**Sorting nexin-3 (Snx3), Rattus norvegicus**

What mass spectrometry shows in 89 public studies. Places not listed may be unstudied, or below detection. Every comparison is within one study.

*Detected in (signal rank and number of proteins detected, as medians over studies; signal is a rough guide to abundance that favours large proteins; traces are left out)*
kidney tubules [no. 500 of 5900 (1 study)]
spermatids [no. 450 of 4200 (1 study)]
PC12 cells [no. 470 of 3600 (3 studies, 440 to 980)]
spleen [no. 420 of 2600 (1 study)]
kidney [no. 520 of 4000 (6 studies, 280 to 1100)]
lung [no. 600 of 5100 (3 studies, 430 to 1300)]
glomerulus [no. 740 of 6200 (1 study)]
spermatocytes [no. 650 of 4300 (1 study)]
cortical neurons [no. 590 of 3300 (2 studies, 360 to 820)]
bone marrow mesenchymal stromal cells [no. 900 of 7300 (1 study)]
medial prefrontal cortex [no. 740 of 4500 (1 study)]
nucleus accumbens [no. 860 of 5900 (2 studies, 600 to 1100)]
trigeminal ganglion [no. 780 of 4800 (1 study)]
cerebral cortex [no. 740 of 3900 (1 study)]
Sertoli cells [no. 800 of 4400 (1 study)]
C6 cells [no. 440 of 1300 (1 study)]
ependymal cells [no. 420 of 1100 (1 study)]
INS-1 832/13 cells [no. 720 of 3200 (1 study)]
cultured neuronal cells [no. 1000 of 6300 (1 study)]
brain [no. 770 of 3200 (9 studies, middle half 740 to 900)]
oligodendrocyte precursor cells [no. 860 of 3400 (1 study)]
hippocampus [no. 1000 of 4600 (8 studies, middle half 750 to 1400)]
INS-1E cells [no. 1200 of 6300 (2 studies, 870 to 1500)]
testis [no. 840 of 3000 (4 studies, 740 to 1500)]
submandibular gland [no. 1100 of 4700 (1 study)]
spinal cord [no. 1200 of 5500 (4 studies, 880 to 2900)]
NR8383 cells [no. 980 of 3700 (2 studies, 820 to 1100)]
frontal cortex [no. 1200 of 5800 (2 studies, 1000 to 1500)]
liver [no. 950 of 3300 (13 studies, middle half 800 to 1300)]
cardiomyocytes [no. 990 of 3500 (4 studies, 710 to 1300)]
medial amygdala [no. 1100 of 4500 (1 study)]
visual cortex [no. 750 of 1900 (1 study)]
astrocytes [no. 1100 of 3700 (1 study)]
cerebellum molecular layer [no. 1300 of 5100 (1 study)]
neocortex [no. 1100 of 3300 (1 study)]
cardiac fibroblasts [no. 1000 of 2800 (1 study)]
NR8383 macrophages [no. 720 of 1300 (1 study)]
atrial cardiomyocytes [no. 1400 of 4400 (1 study)]
heart [no. 1400 of 4300 (8 studies, middle half 1100 to 1900)]
RCS cells [no. 1300 of 3400 (1 study)]
INS-1 cells [no. 1600 of 5000 (1 study)]
cerebellar white matter [no. 1600 of 4900 (1 study)]
prostate [no. 1500 of 3900 (1 study)]
heart left ventricle [no. 1400 of 3400 (3 studies, 1300 to 1700)]
lateral septum [no. 1600 of 3800 (1 study)]
spinal dorsal horn [no. 1100 of 1700 (1 study)]
biotube graft [no. 1100 of 1600 (1 study)]
cardiomyocyte-neuron co-culture [no. 1400 of 2500 (1 study)]
skeletal muscle [no. 1400 of 2600 (2 studies, 950 to 1800)]
primary hepatocytes [no. 1300 of 2200 (1 study)]
colon [no. 1200 of 1800 (1 study)]
heart ventricle [no. 1400 of 2100 (1 study)]
ovary [no. 1500 of 2400 (1 study)]
thymus [no. 1900 of 3800 (1 study)]
neurointermediate lobe of pituitary [no. 3000 of 7400 (2 studies, 2500 to 3400)]
primitive heart tube [no. 4700 of 7100 (1 study)]
heart primordium [no. 5000 of 7200 (1 study)]

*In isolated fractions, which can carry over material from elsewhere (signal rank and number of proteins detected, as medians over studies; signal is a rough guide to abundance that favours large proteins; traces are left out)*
INS-1E cells, cytoplasm [no. 790 of 6800 (1 study)]
INS-1E cells, membranes [no. 1300 of 9300 (1 study)]
frontal cortex, synaptosomes [no. 1300 of 6700 (1 study)]

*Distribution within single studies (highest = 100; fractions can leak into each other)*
kidney 100, spleen 86, brain 60, lung 58, down to heart 21
kidney 100, lung 65, testis 59, skeletal muscle 39
kidney 100, brain 53, testis 47, liver 46
fractions of INS-1E cells: cytoplasm 100, whole 67, membranes 33, nucleus 9

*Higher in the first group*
7-day myotubes vs undifferentiated myoblasts [membrane-enriched fraction of rat L6 myoblast cell line differentiated into myotubes]: 1.6-fold (n=3)

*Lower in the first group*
ATG5 knockout vs wild type [rat PC12 cells (total cell lysate)]: 1.7-fold (n=3)

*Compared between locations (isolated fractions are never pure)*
defect callus with scaffold vs contralateral bone, diabetic rats, 21 days [femoral bone tissue of rats]: 1.3-fold higher (n=4)
membrane fraction vs total lysate [Rattus norvegicus INS-1E cells]: 2.2-fold lower (n=3)
nucleus vs total lysate [Rattus norvegicus INS-1E cells]: 7.4-fold lower (n=3)
kidney vs liver [Rattus norvegicus]: 1.9-fold higher (n=3)
tubules vs glomeruli, after ex vivo perifusion [Rattus norvegicus]: 2.2-fold higher (n=3)
lung vs kidney [Rattus norvegicus]: 1.6-fold lower (n=4)
skeletal muscle vs liver, both fresh frozen [Rattus norvegicus]: 1.9-fold lower (n=4)
leg muscle vs kidney [Rattus norvegicus]: 2.2-fold lower (n=4)
testis vs kidney [Rattus norvegicus]: 1.6-fold lower (n=4)